# MAMYB Transcription factor MAMYB in Arabidopsis thaliana [Q9ASQ2]

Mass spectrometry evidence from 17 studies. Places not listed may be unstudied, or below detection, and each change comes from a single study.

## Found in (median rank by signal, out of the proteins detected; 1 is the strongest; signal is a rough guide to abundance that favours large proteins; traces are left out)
• mature pollen: no. 1300 of 3700 (1 study)
• shoot: no. 2200 of 5000 (2 studies, 1700 to 2700)
• seedling: no. 2400 of 5000 (6 studies, 760 to 3200)
• whole plant: no. 2900 of 6300 (3 studies, 2200 to 3600)
• root: no. 3000 of 5700 (4 studies, 2200 to 4400)
• seed: no. 4600 of 7800 (1 study)

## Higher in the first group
• 72 h white light vs 0 h (etiolated) [whole seedlings of Arabidopsis thaliana Col-0 grown 3 days in the dark]: 3.3x (n=3)
• 96 h white light vs 0 h (etiolated) [whole seedlings of Arabidopsis thaliana Col-0 grown 3 days in the dark]: 4.1x (n=3)

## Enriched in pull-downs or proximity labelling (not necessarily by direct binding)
• CASP1-TurboID vs cytosolic TurboID [streptavidin pull-downs from roots of Arabidopsis thaliana seedlings fed biotin]: 10x (n=3)
• CASP1-TurboID vs plasma membrane TurboID (SYP122) [streptavidin pull-downs from roots of Arabidopsis thaliana seedlings fed biotin]: 28x (n=3)
• PNET1-TurboID pull-down vs wild type [streptavidin pull-downs of biotinylated proteins from 4-day-old Arabidopsis thaliana seedlings]: quantified only in PNET1-TurboID (n=2)